**Tb927.8.2520 (acetyl-CoA synthetase, putative), Trypanosoma brucei**

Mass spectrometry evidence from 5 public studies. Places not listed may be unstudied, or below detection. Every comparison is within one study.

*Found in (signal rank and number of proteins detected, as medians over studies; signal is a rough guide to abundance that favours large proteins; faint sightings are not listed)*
- bloodstream form — no. 370 of 3900 (1 study)
- cultured cells — no. 670 of 3700 (4 studies, 400 to 800)

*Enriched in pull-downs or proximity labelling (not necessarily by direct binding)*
- CARP3-BirA* proximity labelling vs control — streptavidin pull-downs from Trypanosoma brucei bloodstream forms — quantified only in CARP3-BirA* (n=3)